Proteome of uninduced EW-7 human Ewing sarcoma cells carrying an inducible EWSR1-FLI1 shRNA [1-298 of 5080]

The EW-7 Ewing sarcoma line depends on the EWSR1-FLI1 fusion oncogene, an aberrant ETS-family transcription factor. An shRNA against the fusion can be switched on with doxycycline. This sample comes from cells grown without doxycycline, in which the fusion is still expressed.

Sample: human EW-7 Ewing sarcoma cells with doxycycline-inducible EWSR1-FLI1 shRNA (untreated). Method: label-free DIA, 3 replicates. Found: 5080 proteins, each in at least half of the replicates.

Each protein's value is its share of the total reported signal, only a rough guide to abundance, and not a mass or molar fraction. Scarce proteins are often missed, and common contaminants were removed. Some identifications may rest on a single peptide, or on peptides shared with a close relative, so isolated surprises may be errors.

Glyceraldehyde-3-phosphate dehydrogenase (GAPDH): 2.3%; Histone H4 (H4C1): 1.9%; Filamin-A (FLNA): 1.7%; Heat shock cognate 71 kDa protein (HSPA8): 1.3%; Pyruvate kinase PKM (PKM): 1.3%; Elongation factor 2 (EEF2): 0.94%; Beta-actin-like protein 2 (ACTBL2): 0.84%; 60 kDa heat shock protein, mitochondrial (HSPD1): 0.81%; Vimentin (VIM): 0.7%; Heat shock protein HSP 90-beta (HSP90AB1): 0.64%; Heterogeneous nuclear ribonucleoproteins A2/B1 (HNRNPA2B1): 0.63%; Heterogeneous nuclear ribonucleoprotein K (HNRNPK): 0.59%; Heterogeneous nuclear ribonucleoprotein U (HNRNPU): 0.58%; Tubulin beta chain (TUBB): 0.55%; DNA-dependent protein kinase catalytic subunit (PRKDC): 0.54%; ATP synthase F(1) complex subunit beta, mitochondrial (ATP5F1B): 0.53%; Myosin-9 (MYH9): 0.49%.
L-lactate dehydrogenase A chain (LDHA): 0.48%; Importin-5 (IPO5): 0.46%; Transitional endoplasmic reticulum ATPase (VCP): 0.45%; Alpha-enolase (ENO1): 0.45%; Clathrin heavy chain 1 (CLTC): 0.43%; Heat shock protein HSP 90-alpha (HSP90AA1): 0.42%; Annexin A5 (ANXA5): 0.39%; Plectin (PLEC): 0.39%; ATP-dependent RNA helicase A (DHX9): 0.37%; ATP synthase F(1) complex subunit alpha, mitochondrial (ATP5F1A): 0.36%; ATP-binding cassette sub-family F member 1 (ABCF1): 0.35%; Endoplasmin (HSP90B1): 0.33%; L-lactate dehydrogenase B chain (LDHB): 0.33%; Heterogeneous nuclear ribonucleoprotein M (HNRNPM): 0.32%; Peptidyl-prolyl cis-trans isomerase A (PPIA): 0.31%; Heat shock protein 75 kDa, mitochondrial (TRAP1): 0.31%; Polypyrimidine tract-binding protein 1 (PTBP1): 0.3%.
Calreticulin (CALR): 0.3%; Stress-70 protein, mitochondrial (HSPA9): 0.3%; Heterogeneous nuclear ribonucleoprotein L (HNRNPL): 0.29%; Alpha-aminoadipic semialdehyde dehydrogenase (ALDH7A1): 0.29%; Glutathione S-transferase P (GSTP1): 0.29%; Nucleophosmin (NPM1): 0.29%; Phosphoglycerate kinase 1 (PGK1): 0.29%; Fructose-bisphosphate aldolase A (ALDOA): 0.28%; Ubiquitin-like modifier-activating enzyme 1 (UBA1): 0.28%; Cytoplasmic dynein 1 heavy chain 1 (DYNC1H1): 0.28%; Non-POU domain-containing octamer-binding protein (NONO): 0.27%; Transketolase (TKT): 0.27%; Structural maintenance of chromosomes protein 3 (SMC3): 0.27%; Septin-10 (SEPTIN10): 0.27%; Endoplasmic reticulum chaperone BiP (HSPA5): 0.27%; Small ribosomal subunit protein uS2 (RPSA): 0.26%; Nucleolin (NCL): 0.26%.
Neuroblast differentiation-associated protein AHNAK (AHNAK): 0.26%; CD2 antigen cytoplasmic tail-binding protein 2 (CD2BP2): 0.26%; Triosephosphate isomerase (TPI1): 0.26%; Heat shock protein 105 kDa (HSPH1): 0.26%; 14-3-3 protein zeta/delta (YWHAZ): 0.25%; 14-3-3 protein epsilon (YWHAE): 0.24%; Annexin A1 (ANXA1): 0.24%; Tubulin beta-1 chain (TUBB1): 0.24%; Glutamine--tRNA ligase (QARS1): 0.24%; Peroxiredoxin-6 (PRDX6): 0.24%; Heterogeneous nuclear ribonucleoprotein D0 (HNRNPD): 0.24%; Ras GTPase-activating-like protein IQGAP1 (IQGAP1): 0.23%; Nucleolar RNA helicase 2 (DDX21): 0.23%; Interleukin enhancer-binding factor 3 (ILF3): 0.23%; Tropomyosin alpha-3 chain (TPM3): 0.23%; Small ribosomal subunit protein uS3 (RPS3): 0.23%; Small ribosomal subunit protein RACK1 (RACK1): 0.23%.
Band 4.1-like protein 2 (EPB41L2): 0.23%; Y-box-binding protein 1 (YBX1): 0.23%; 6-phosphogluconate dehydrogenase, decarboxylating (PGD): 0.23%; Large ribosomal subunit protein uL4 (RPL4): 0.23%; GTP-binding nuclear protein Ran (RAN): 0.22%; Prelamin-A/C (LMNA): 0.22%; Poly(rC)-binding protein 2 (PCBP2): 0.22%; Importin subunit beta-1 (KPNB1): 0.22%; T-complex protein 1 subunit theta (CCT8): 0.22%; X-ray repair cross-complementing protein 5 (XRCC5): 0.21%; Serine hydroxymethyltransferase, mitochondrial (SHMT2): 0.21%; Malate dehydrogenase, mitochondrial (MDH2): 0.21%; Exportin-2 (CSE1L): 0.21%; X-ray repair cross-complementing protein 6 (XRCC6): 0.21%; T-complex protein 1 subunit delta (CCT4): 0.21%; Protein disulfide-isomerase A3 (PDIA3): 0.21%; Signal recognition particle subunit SRP68 (SRP68): 0.21%.
Splicing factor, proline- and glutamine-rich (SFPQ): 0.21%; Elongation factor 1-gamma (EEF1G): 0.2%; Large ribosomal subunit protein uL3 (RPL3): 0.2%; T-complex protein 1 subunit alpha (TCP1): 0.2%; Ubiquitin carboxyl-terminal hydrolase isozyme L1 (UCHL1): 0.2%; Calnexin (CANX): 0.2%; Dihydropyrimidinase-related protein 2 (DPYSL2): 0.2%; E3 ubiquitin-protein ligase RNF213 (RNF213): 0.19%; Cullin-associated NEDD8-dissociated protein 1 (CAND1): 0.19%; Fatty acid synthase (FASN): 0.19%; Small ribosomal subunit protein eS8 (RPS8): 0.19%; Ceramide transfer protein (CERT1): 0.18%; Peroxiredoxin-1 (PRDX1): 0.18%; Adenosylhomocysteinase (AHCY): 0.18%; Heat shock protein beta-1 (HSPB1): 0.18%; Poly [ADP-ribose] polymerase 1 (PARP1): 0.18%; Large ribosomal subunit protein uL6 (RPL9): 0.18%.
Eukaryotic initiation factor 4A-I (EIF4A1): 0.18%; POTE ankyrin domain family member I (POTEI): 0.17%; T-complex protein 1 subunit gamma (CCT3): 0.17%; Large ribosomal subunit protein eL8 (RPL7A): 0.17%; Non-selective voltage-gated ion channel VDAC2 (VDAC2): 0.17%; Large ribosomal subunit protein uL30 (RPL7): 0.17%; T-complex protein 1 subunit beta (CCT2): 0.17%; Proliferation-associated protein 2G4 (PA2G4): 0.17%; Citrate synthase, mitochondrial (CS): 0.17%; Dynein axonemal heavy chain 8 (DNAH8): 0.17%; Talin-1 (TLN1): 0.16%; Neutral alpha-glucosidase AB (GANAB): 0.16%; Heterogeneous nuclear ribonucleoproteins C1/C2 (HNRNPC): 0.16%; Thioredoxin-dependent peroxide reductase, mitochondrial (PRDX3): 0.16%; Proliferating cell nuclear antigen (PCNA): 0.16%; Bifunctional glutamate/proline--tRNA ligase (EPRS1): 0.16%; Heat shock 70 kDa protein 4L (HSPA4L): 0.16%.
T-complex protein 1 subunit eta (CCT7): 0.16%; Small ribosomal subunit protein uS5 (RPS2): 0.15%; Peptidyl-prolyl cis-trans isomerase FKBP4 (FKBP4): 0.15%; U5 small nuclear ribonucleoprotein 200 kDa helicase (SNRNP200): 0.15%; Alpha-actinin-4 (ACTN4): 0.15%; Phosphoglycerate mutase 1 (PGAM1): 0.15%; Small ribosomal subunit protein eS1 (RPS3A): 0.15%; Prohibitin-2 (PHB2): 0.15%; Methionine aminopeptidase 2 (METAP2): 0.15%; Rab GDP dissociation inhibitor beta (GDI2): 0.15%; Profilin-1 (PFN1): 0.15%; Far upstream element-binding protein 2 (KHSRP): 0.14%; Nucleosome assembly protein 1-like 1 (NAP1L1): 0.14%; Matrin-3 (MATR3): 0.14%; Heat shock 70 kDa protein 4 (HSPA4): 0.14%; Trifunctional enzyme subunit alpha, mitochondrial (HADHA): 0.14%; Prostaglandin E synthase 3 (PTGES3): 0.14%.
Histone H1.5 (H1-5): 0.14%; Large ribosomal subunit protein eL6 (RPL6): 0.14%; Probable ATP-dependent RNA helicase DDX5 (DDX5): 0.14%; Pre-mRNA-processing-splicing factor 8 (PRPF8): 0.14%; Prohibitin 1 (PHB1): 0.14%; Heterogeneous nuclear ribonucleoprotein R (HNRNPR): 0.14%; D-3-phosphoglycerate dehydrogenase (PHGDH): 0.14%; Interleukin enhancer-binding factor 2 (ILF2): 0.13%; T-complex protein 1 subunit epsilon (CCT5): 0.13%; Poly(rC)-binding protein 1 (PCBP1): 0.13%; E3 ubiquitin-protein ligase HUWE1 (HUWE1): 0.13%; Lamin-B1 (LMNB1): 0.13%; Stress-induced-phosphoprotein 1 (STIP1): 0.13%; Eukaryotic translation initiation factor 3 subunit A (EIF3A): 0.13%; Large ribosomal subunit protein uL14 (RPL23): 0.13%; SERPINE1 mRNA-binding protein 1 (SERBP1): 0.12%; Inorganic pyrophosphatase (PPA1): 0.12%.
Leucine-rich PPR motif-containing protein, mitochondrial (LRPPRC): 0.12%; Non-selective voltage-gated ion channel VDAC1 (VDAC1): 0.12%; Moesin (MSN): 0.12%; Small ribosomal subunit protein eS4, X isoform (RPS4X): 0.12%; Ribonuclease inhibitor (RNH1): 0.12%; Golgi apparatus protein 1 (GLG1): 0.12%; Glucose-6-phosphate isomerase (GPI): 0.12%; Stalled ribosome sensor GCN1 (GCN1): 0.12%; Cofilin-1 (CFL1): 0.12%; Fumarate hydratase, mitochondrial (FH): 0.12%; Bifunctional purine biosynthesis protein ATIC (ATIC): 0.12%; Phosphatidylethanolamine-binding protein 1 (PEBP1): 0.12%; Nuclear autoantigenic sperm protein (NASP): 0.11%; Microtubule-associated protein RP/EB family member 1 (MAPRE1): 0.11%; Transcription intermediary factor 1-beta (TRIM28): 0.11%; Lupus La protein (SSB): 0.11%; Large ribosomal subunit protein eL18 (RPL18): 0.11%.
Charged multivesicular body protein 4a (CHMP4A): 0.11%; Small ribosomal subunit protein uS11 (RPS14): 0.11%; Large ribosomal subunit protein uL11 (RPL12): 0.11%; Valine--tRNA ligase (VARS1): 0.11%; Ribosome-binding protein 1 (RRBP1): 0.11%; Small ribosomal subunit protein uS19 (RPS15): 0.11%; Elongation factor 1-delta (EEF1D): 0.11%; Small ribosomal subunit protein uS13 (RPS18): 0.11%; Annexin A2 (ANXA2): 0.11%; Elongation factor Tu, mitochondrial (TUFM): 0.11%; ATP-dependent RNA helicase DHX15 (DHX15): 0.11%; Leucine--tRNA ligase, cytoplasmic (LARS1): 0.11%; Dihydropyrimidinase-related protein 5 (DPYSL5): 0.11%; Alanine--tRNA ligase, cytoplasmic (AARS1): 0.11%; WD repeat-containing protein 1 (WDR1): 0.11%; Small ribosomal subunit protein eS17 (RPS17): 0.11%; Dynamin-2 (DNM2): 0.1%.
Ubiquitin-conjugating enzyme E2 L3 (UBE2L3): 0.1%; Large ribosomal subunit protein eL13 (RPL13): 0.1%; ATP-dependent 6-phosphofructokinase, platelet type (PFKP): 0.1%; Small ribosomal subunit protein eS6 (RPS6): 0.1%; Eukaryotic translation initiation factor 3 subunit B (EIF3B): 0.1%; Filamin-B (FLNB): 0.1%; Large ribosomal subunit protein uL18 (RPL5): 0.1%; Large ribosomal subunit protein uL2 (RPL8): 0.1%; Heterogeneous nuclear ribonucleoprotein A1 (HNRNPA1): 0.1%; CAP-Gly domain-containing linker protein 2 (CLIP2): 0.1%; DNA replication licensing factor MCM3 (MCM3): 0.099%; Serine/arginine-rich splicing factor 1 (SRSF1): 0.099%; Cathepsin D (CTSD): 0.099%; Small ribosomal subunit protein eS7 (RPS7): 0.098%; Exosome complex component RRP40 (EXOSC3): 0.098%; Chloride intracellular channel protein 1 (CLIC1): 0.098%; Sorbitol dehydrogenase (SORD): 0.098%.
Heterogeneous nuclear ribonucleoprotein F (HNRNPF): 0.097%; Dolichyl-diphosphooligosaccharide--protein glycosyltransferase subunit 1 (RPN1): 0.097%; Saccharopine dehydrogenase-like oxidoreductase (SCCPDH): 0.097%; DNA replication licensing factor MCM5 (MCM5): 0.097%; Small ribosomal subunit protein eS19 (RPS19): 0.097%; Multifunctional protein CAD (CAD): 0.097%; Protein disulfide-isomerase (P4HB): 0.097%; C-1-tetrahydrofolate synthase, cytoplasmic (MTHFD1): 0.096%; Small ribosomal subunit protein uS15 (RPS13): 0.096%; Small ribosomal subunit protein uS7 (RPS5): 0.095%; Chloride intracellular channel protein 4 (CLIC4): 0.094%; Protein disulfide-isomerase A4 (PDIA4): 0.094%; Sodium-dependent phosphate transport protein 2B (SLC34A2): 0.094%; Probable ATP-dependent RNA helicase DDX17 (DDX17): 0.092%; Heterogeneous nuclear ribonucleoprotein Q (SYNCRIP): 0.092%; Mediator of RNA polymerase II transcription subunit 14 (MED14): 0.092%; Splicing factor U2AF 65 kDa subunit (U2AF2): 0.091%.
Aconitate hydratase, mitochondrial (ACO2): 0.089%; Vinculin (VCL): 0.089%; Glycine--tRNA ligase (GARS1): 0.088%; Large ribosomal subunit protein eL15 (RPL15): 0.088%; Eukaryotic translation initiation factor 4 gamma 1 (EIF4G1): 0.087%; Histone H3.3 (H3-3A): 0.087%; Glucose-6-phosphate 1-dehydrogenase (G6PD): 0.087%; T-complex protein 1 subunit zeta (CCT6A): 0.087%; Splicing factor 3B subunit 3 (SF3B3): 0.086%; Methionine--tRNA ligase, cytoplasmic (MARS1): 0.086%; Glucosidase 2 subunit beta (PRKCSH): 0.085%; Microtubule-associated protein 4 (MAP4): 0.085%; Eukaryotic translation initiation factor 5A-1 (EIF5A): 0.085%; Exportin-1 (XPO1): 0.085%; Large ribosomal subunit protein uL23 (RPL23A): 0.085%; Heterogeneous nuclear ribonucleoprotein H (HNRNPH1): 0.085%; DNA replication licensing factor MCM2 (MCM2): 0.085%.
Microtubule-associated protein tau (MAPT): 0.085%; Phosphoserine aminotransferase (PSAT1): 0.084%; Trifunctional purine biosynthetic protein adenosine-3 (GART): 0.084%; General transcription factor II-I (GTF2I): 0.084%; Tyrosine--tRNA ligase, cytoplasmic (YARS1): 0.084%; Splicing factor 3B subunit 1 (SF3B1): 0.083%; High mobility group protein B2 (HMGB2): 0.083%; Bridge-like lipid transfer protein family member 3A (BLTP3A): 0.083%; Extended synaptotagmin-1 (ESYT1): 0.082%; Large ribosomal subunit protein eL14 (RPL14): 0.082%; Lysine-specific demethylase RSBN1L (RSBN1L): 0.082%; Integrin alpha-6 (ITGA6): 0.081%; DNA replication licensing factor MCM7 (MCM7): 0.081%; 14-3-3 protein beta/alpha (YWHAB): 0.08%; Far upstream element-binding protein 1 (FUBP1): 0.08%; Bifunctional phosphoribosylaminoimidazole carboxylase/phosphoribosylaminoimidazole succinocarboxamide synthetase (PAICS): 0.08%; DNA replication licensing factor MCM4 (MCM4): 0.08%.
Insulin-like growth factor 2 mRNA-binding protein 1 (IGF2BP1): 0.08%; Tubulin beta-3 chain (TUBB3): 0.079%; Putative heat shock protein HSP 90-beta 4 (HSP90AB4P): 0.078%; Large ribosomal subunit protein eL30 (RPL30): 0.077%; CD99 antigen (CD99): 0.076%; Protein scribble homolog (SCRIB): 0.076%; Large ribosomal subunit protein P1 (RPLP1): 0.076%; Malate dehydrogenase, cytoplasmic (MDH1): 0.076%; Aspartate--tRNA ligase, cytoplasmic (DARS1): 0.076%; Large ribosomal subunit protein uL15 (RPL27A): 0.075%; FACT complex subunit SPT16 (SUPT16H): 0.075%; Serine/threonine-protein phosphatase 2A 65 kDa regulatory subunit A alpha isoform (PPP2R1A): 0.075%; 116 kDa U5 small nuclear ribonucleoprotein component (EFTUD2): 0.075%; Poly(U)-binding-splicing factor PUF60 (PUF60): 0.075%; Obg-like ATPase 1 (OLA1): 0.075%; DNA damage-binding protein 1 (DDB1): 0.074%; Ubiquitin carboxyl-terminal hydrolase 5 (USP5): 0.074%.
Small ribosomal subunit protein uS9 (RPS16): 0.074%; Small ribosomal subunit protein uS4 (RPS9): 0.074%; S-formylglutathione hydrolase (ESD): 0.074%; Large ribosomal subunit protein eL27 (RPL27): 0.074%; Cysteine-rich protein 2 (CRIP2): 0.074%; Heterogeneous nuclear ribonucleoprotein D-like (HNRNPDL): 0.074%; Histone H3.1 (H3C1): 0.073%; Thioredoxin reductase 1, cytoplasmic (TXNRD1): 0.072%; Protein RCC2 (RCC2): 0.072%; Isoleucine--tRNA ligase, cytoplasmic (IARS1): 0.072%; Small ribosomal subunit protein uS8 (RPS15A): 0.072%; Hepatoma-derived growth factor (HDGF): 0.072%; Glutathione S-transferase omega-1 (GSTO1): 0.071%; Tubulin alpha-1C chain (TUBA1C): 0.071%; Peroxiredoxin-2 (PRDX2): 0.071%; 3-hydroxyacyl-CoA dehydrogenase type-2 (HSD17B10): 0.071%; Fascin (FSCN1): 0.07%.
14-3-3 protein theta (YWHAQ): 0.07%; Gamma-enolase (ENO2): 0.07%; Trifunctional enzyme subunit beta, mitochondrial (HADHB): 0.07%; Small ribosomal subunit protein uS12 (RPS23): 0.07%; Complement component 1 Q subcomponent-binding protein, mitochondrial (C1QBP): 0.069%; Small ribosomal subunit protein uS17 (RPS11): 0.069%; Protein disulfide-isomerase A6 (PDIA6): 0.069%; ATP-citrate synthase (ACLY): 0.069%; DNA replication licensing factor MCM6 (MCM6): 0.068%.

GAPDH, histone H4 and filamin-A top the list, followed by chaperones, hnRNPs and cytoskeletal proteins such as vimentin, myosin-9 and plectin. Annexin A5 and ALDH7A1 also place among the most abundant proteins.